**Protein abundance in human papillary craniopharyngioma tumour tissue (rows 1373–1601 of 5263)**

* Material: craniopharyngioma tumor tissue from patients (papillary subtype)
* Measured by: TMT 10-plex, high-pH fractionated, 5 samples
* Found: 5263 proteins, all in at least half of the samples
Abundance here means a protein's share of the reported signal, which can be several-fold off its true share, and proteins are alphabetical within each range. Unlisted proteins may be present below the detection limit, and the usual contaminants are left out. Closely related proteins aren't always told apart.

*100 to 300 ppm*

| gene or accession | name |
| --- | --- |
| A0A140GPP7 | Prolyl endopeptidase FAP |
| A0A1V0E3W5 | Antigen peptide transporter 1 |
| A2KBC2 | Anti-(ED-B) scFV |
| A8K132 | cDNA FLJ75476, highly similar to Homo sapiens glutaminase (GLS), mRNA |
| A8K4G7 | cDNA FLJ78528, highly similar to Homo sapiens vacuolar protein sorting 4B (yeast) (VPS4B), mRNA |
| A8K5U9 | cDNA FLJ75056, highly similar to Homo sapiens phosphatidylinositol binding clathrin assembly protein (PICALM), mRNA |
| A8K973 | cDNA FLJ77998, highly similar to Homo sapiens synaptotagmin-like 4 (granuphilin-a), mRNA |
| ABCA8 | ABC-type organic anion transporter ABCA8 |
| ABCB6 | ATP-binding cassette sub-family B member 6 |
| ABCE1 | ATP-binding cassette sub-family E member 1 |
| ABHD16A | Phosphatidylserine lipase ABHD16A |
| ACO1 | Cytoplasmic aconitate hydratase |
| ADH1B | All-trans-retinol dehydrogenase [NAD(+)] ADH1B |
| AEBP1 | Adipocyte enhancer-binding protein 1 |
| AGL | Amylo-alpha-1, 6-glucosidase, 4-alpha-glucanotransferaseprovided |
| AGPAT3 | 1-acyl-sn-glycerol-3-phosphate acyltransferase gamma |
| AGPAT5 | 1-acyl-sn-glycerol-3-phosphate acyltransferase epsilon |
| AIP | Peptidylprolyl isomerase |
| AKAP12 | A-kinase anchor protein 12 |
| AKAP9 | A-kinase anchor protein 9 |
| AKR7A2 | Aflatoxin B1 aldehyde reductase member 2 |
| ALG2 | Alpha-1,3/1,6-mannosyltransferase ALG2 |
| ALOX15B | Polyunsaturated fatty acid lipoxygenase ALOX15B |
| ALPL | Alkaline phosphatase, tissue-nonspecific isozyme |
| AP2S1 | AP-2 complex subunit sigma |
| APRT | Adenine phosphoribosyltransferase |
| ARL1 | ADP-ribosylation factor-like protein 1 |
| ARPC5 | Actin-related protein 2/3 complex subunit 5 |
| ATP6V1C1 | V-type proton ATPase subunit C |
| ATP9A | Probable phospholipid-transporting ATPase IIA |
| B2R673 | Dihydrolipoamide acetyltransferase component of pyruvate dehydrogenase complex |
| B2R7G6 | cDNA, FLJ93437, highly similar to Homo sapiens histidyl-tRNA synthetase-like (HARSL), mRNA |
| B2R802 | cDNA, FLJ93681, highly similar to Homo sapiens small nuclear ribonucleoprotein polypeptide A (SNRPA), mRNA |
| B2R941 | cDNA, FLJ94198, highly similar to Homo sapiens carboxypeptidase A3 (mast cell) (CPA3), mRNA |
| B2RAU5 | Sorting nexin |
| B3KM34 | cDNA FLJ10132 fis, clone HEMBA1003046, highly similar to Mitochondrial-processing peptidase subunit beta, mitochondrial (EC 3.4.24.64) |
| B3KY60 | cDNA FLJ16777 fis, clone BRHIP2029567, highly similar to Cell division cycle 5-like protein |
| B4DL07 | cDNA FLJ53353, highly similar to ATP-binding cassette sub-family D member 3 |
| B4E320 | cDNA FLJ50065, highly similar to MAM domain-containing protein 2 |
| B7Z6S9 | Glucosylceramidase |
| B7ZB83 | cDNA, FLJ79447, highly similar to Nucleosome assembly protein 1-like 4 |
| BAIAP2 | Brain-specific angiogenesis inhibitor 1-associated protein 2 |
| BDH1 | D-beta-hydroxybutyrate dehydrogenase, mitochondrial |
| C16orf58 | Chromosome 16 open reading frame 58, isoform CRA_a |
| C17orf62 | Essential for reactive oxygen species protein |
| C19orf70 | MICOS complex subunit MIC13 |
| C2orf33 | Chromosome 2 open reading frame 33, isoform CRA_a |
| CA2 | Carbonic anhydrase 2 |
| CDH3 | Cadherin-3 |
| CHMP5 | Charged multivesicular body protein 5 |
| CMAS | N-acylneuraminate cytidylyltransferase |
| CNOT1 | CCR4-NOT transcription complex subunit 1 |
| COL5A2 | Collagen alpha-2(V) chain |
| COPG2 | Coatomer subunit gamma-2 |
| CORO1C | Coronin-1C |
| CSE1L | Exportin-2 |
| CTBP1 | C-terminal-binding protein 1 |
| CTNNA2 | Catenin alpha-2 |
| CTSC | Dipeptidyl peptidase 1 |
| CXADR | Coxsackievirus and adenovirus receptor |
| CYP1B1 | Cytochrome P450 1B1 |
| CYP27A1 | Sterol 26-hydroxylase, mitochondrial |
| DAD1 | Dolichyl-diphosphooligosaccharide--protein glycosyltransferase subunit DAD1 |
| DBNL | Drebrin-like protein |
| DHRS7B | Dehydrogenase/reductase SDR family member 7B |
| DKFZp686I05169 | Cohesin subunit SA |
| ECI2 | Enoyl-CoA delta isomerase 2 |
| EIF2S2 | Eukaryotic translation initiation factor 2 beta |
| EIF3K | Eukaryotic translation initiation factor 3 subunit K |
| EIF5 | Eukaryotic translation initiation factor 5 |
| ELOB | Elongin-B |
| EPB42 | Protein 4.2 |
| EXOC1 | Exocyst complex component 1, isoform CRA_b |
| EXOC2 | Exocyst complex component 2, isoform CRA_a |
| EXOC4 | Exocyst complex component 4 |
| FAM98A | Protein FAM98A |
| FAM98B | Protein FAM98B |
| FERMT3 | Fermitin family homolog 3 |
| FKBP5 | Peptidyl-prolyl cis-trans isomerase FKBP5 |
| FKBP9 | Peptidyl-prolyl cis-trans isomerase FKBP9 |
| GALNT3 | Polypeptide N-acetylgalactosaminyltransferase 3 |
| GATM | Glycine amidinotransferase (L-arginine:glycine amidinotransferase), isoform CRA_a |
| GCA | Grancalcin |
| GDAP1 | Ganglioside-induced differentiation-associated protein 1 |
| GNAI1 | Guanine nucleotide-binding protein G(i) subunit alpha-1 |
| GOLGA4 | Golgin subfamily A member 4 |
| GOLIM4 | Golgi integral membrane protein 4 |
| GORASP2 | Golgi reassembly-stacking protein 2 |
| GSTZ1 | Maleylacetoacetate isomerase |
| hCG_31253 | HCG31253, isoform CRA_a |
| HEL-S-64p | Glutathione synthetase |
| HEL-S-91n | Epididymis secretory sperm binding protein Li 91n |
| HEL103 | Signal recognition particle subunit SRP72 |
| HINT2 | Adenosine 5'-monophosphoramidase HINT2 |
| HLA-C | HLA class I histocompatibility antigen, C alpha chain |
| HRAS | Harvey rat sarcoma viral oncoprotein isoform A |
| HSDL1 | Hydroxysteroid dehydrogenase like 1 |
| HSPA12A | Heat shock 70 kDa protein 12A |
| IDH3G | Isocitrate dehydrogenase [NAD] subunit gamma, mitochondrial |
| ILK | Integrin-linked protein kinase |
| IPO5 | Importin-5 |
| ITGB3 | Integrin beta |
| ITIH5 | Inter-alpha-trypsin inhibitor heavy chain H5 |
| KIAA1217 | Sickle tail protein homolog |
| L7N2F9 | V-SNARE coiled-coil homology domain-containing protein |
| LARP1 | La-related protein 1 |
| LMAN2L | VIP36-like protein |
| LPCAT3 | Lysophospholipid acyltransferase 5 |
| LSS | Lanosterol synthase |
| LTBP1 | Latent-transforming growth factor beta-binding protein 1 |
| M6PR | Cation-dependent mannose-6-phosphate receptor |
| MIF | Macrophage migration inhibitory factor |
| MMP12 | Macrophage metalloelastase |
| MMP9 | Matrix metalloproteinase-9 |
| MRPL15 | Large ribosomal subunit protein uL15m |
| MRPS22 | Small ribosomal subunit protein mS22 |
| MRPS9 | Small ribosomal subunit protein uS9m |
| MTA2 | Metastasis-associated protein MTA2 |
| MTX1 | Metaxin-1 |
| NAP1L1 | Nucleosome assembly protein 1-like 1, isoform CRA_a |
| NDUFA2 | NADH dehydrogenase [ubiquinone] 1 alpha subcomplex subunit 2 |
| NDUFB3 | NADH dehydrogenase [ubiquinone] 1 beta subcomplex subunit 3 |
| NDUFS6 | NADH dehydrogenase [ubiquinone] iron-sulfur protein 6, mitochondrial |
| NEFL | Neurofilament light polypeptide |
| NSFL1C | NSFL1 cofactor p47 |
| NUDC | Nuclear migration protein nudC |
| NUDT21 | Nudix (Nucleoside diphosphate linked moiety X)-type motif 21, isoform CRA_a |
| NUP107 | Nuclear pore complex protein Nup107 |
| NUP160 | Nuclear pore complex protein Nup160 |
| OLA1 | Obg-like ATPase 1 |
| OLFML1 | Olfactomedin-like protein 1 |
| PABPN1 | Polyadenylate-binding protein 2 |
| PARP9 | Protein mono-ADP-ribosyltransferase PARP9 |
| PDIA5 | Protein disulfide-isomerase A5 |
| PDLIM5 | PDZ and LIM domain 5, isoform CRA_c |
| PLOD3 | Multifunctional procollagen lysine hydroxylase and glycosyltransferase LH3 |
| PLPP1 | Phospholipid phosphatase 1 |
| PON1 | Serum paraoxonase/arylesterase 1 |
| PPIF | Peptidyl-prolyl cis-trans isomerase |
| PPM2C | PPM2C protein |
| PPT1 | Palmitoyl-protein thioesterase 1 |
| PREB | Guanine nucleotide-exchange factor SEC12 |
| PRRC1 | Protein PRRC1 |
| PSMD10 | 26S proteasome non-ATPase regulatory subunit 10 |
| PSME2 | Proteasome activator complex subunit 2 |
| PTCD3 | Small ribosomal subunit protein mS39 |
| PTPN1 | Tyrosine-protein phosphatase non-receptor type 1 |
| PURA | Transcriptional activator protein Pur-alpha |
| PXN | Paxillin |
| Q86TT1 | Full-length cDNA clone CS0DD006YL02 of Neuroblastoma of Homo sapiens (human) |
| Q9HC03 | Dolichyl-phosphate beta-glucosyltransferase |
| RAB32 | Ras-related protein Rab-32 |
| RAE1 | mRNA export factor RAE1 |
| RBBP4 | Histone-binding protein RBBP4 |
| RDH11 | Retinol dehydrogenase 11 |
| REXO2 | Oligoribonuclease, mitochondrial |
| RMDN1 | Regulator of microtubule dynamics protein 1 |
| RMDN3 | Regulator of microtubule dynamics protein 3 |
| RNPEP | Aminopeptidase B |
| RPL27A | Large ribosomal subunit protein uL15 |
| RPS24 | Small ribosomal subunit protein eS24 |
| RSU1 | RSU1 protein |
| SAFB | Scaffold attachment factor B1 |
| SCAMP1 | Secretory carrier-associated membrane protein 1 |
| SCRIB | Protein scribble homolog |
| SDC1 | Syndecan-1 |
| SEL1L | Protein sel-1 homolog 1 |
| SERPIND1 | Heparin cofactor 2 |
| SF3B6 | Splicing factor 3B subunit 6 |
| SH3GLB1 | Endophilin-B1 |
| SH3GLB2 | Endophilin-B2 |
| SKIC3 | Superkiller complex protein 3 |
| SLC16A1 | Monocarboxylate transporter 1 |
| SLC27A1 | Long-chain fatty acid transport protein 1 |
| SLIRP | SRA stem-loop-interacting RNA-binding protein, mitochondrial |
| SMU1 | WD40 repeat-containing protein SMU1 |
| SNX6 | Sorting nexin |
| SPCS1 | Signal peptidase complex subunit 1 |
| SPTLC1 | Serine palmitoyltransferase 1 |
| SRP68 | Signal recognition particle subunit SRP68 |
| SSH3 | Protein phosphatase Slingshot homolog 3 |
| STX12 | Syntaxin-12 |
| STX4 | Syntaxin-4 |
| SYNJ2BP-COX16 | SYNJ2BP-COX16 readthrough |
| TARS1 | Threonine--tRNA ligase 1, cytoplasmic |
| TCERG1 | Transcription elongation regulator 1 |
| THRAP3 | Thyroid hormone receptor-associated protein 3 |
| TIMM50 | Translocase of inner mitochondrial membrane 50 homolog (S. cerevisiae) |
| TLN2 | Talin-2 |
| TMBIM1 | Transmembrane BAX inhibitor motif containing 1, isoform CRA_a |
| TNKS1BP1 | 182 kDa tankyrase-1-binding protein |
| TPP1 | Tripeptidyl peptidase I, isoform CRA_a |
| TPP2 | Tripeptidyl-peptidase 2 |
| TSFM | Elongation factor Ts, mitochondrial |
| TSG101 | Tumor susceptibility gene 101 protein |
| TUBB6 | Tubulin beta-6 chain |
| UBR4 | E3 ubiquitin-protein ligase UBR4 |
| UBTF | Nucleolar transcription factor 1 |
| UFSP2 | Ufm1-specific protease 2 |
| UNC45A | Protein unc-45 homolog A |
| UQCC2 | Ubiquinol-cytochrome c reductase complex assembly factor 2 |
| UQCRH | Cytochrome b-c1 complex subunit 6, mitochondrial |
| UQCRQ | Cytochrome b-c1 complex subunit 8 |
| VAC14 | Protein VAC14 homolog |
| VPS26A | Vacuolar protein sorting-associated protein 26A |
| WDFY1 | WD repeat and FYVE domain-containing protein 1 |
| WFS1 | Wolfram syndrome 1 isoform 1 |

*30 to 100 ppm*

| gene | name |
| --- | --- |
| ACAA1 | 3-ketoacyl-CoA thiolase, peroxisomal |
| ATP6AP2 | Renin receptor |
| AUH | Methylglutaconyl-CoA hydratase, mitochondrial |
| B3GNT6 | UDP-GlcNAc:betaGal beta-1,3-N-acetylglucosaminyltransferase 6, isoform CRA_a |
| CUL4B | Cullin-4B |
| DYNC1LI2 | Dynein, cytoplasmic 1, light intermediate chain 2, isoform CRA_a |
| ELMOD2 | ELMO domain-containing protein 2 |
| EML2 | Echinoderm microtubule-associated protein-like 2 |
| ENTPD1 | Ectonucleoside triphosphate diphosphohydrolase 1 |
| EWSR1 | RNA-binding protein EWS |
| FUNDC2 | FUN14 domain-containing protein 2 |
| GPC1 | Glypican-1 |
| HMCN1 | Hemicentin-1 |
| LRBA | Lipopolysaccharide-responsive and beige-like anchor protein |
| MDK | Midkine |
| NEK7 | Serine/threonine-protein kinase Nek7 |
| OSTC | Oligosaccharyltransferase complex subunit OSTC |
| PLD3 | Phospholipase D family, member 3, isoform CRA_b |
| PPP1R13L | Protein phosphatase 1, regulatory (Inhibitor) subunit 13 like, isoform CRA_a |
| RNPS1 | RNA binding protein S1 |
| RPL22 | Large ribosomal subunit protein eL22 |
| TRAPPC3 | Trafficking protein particle complex subunit |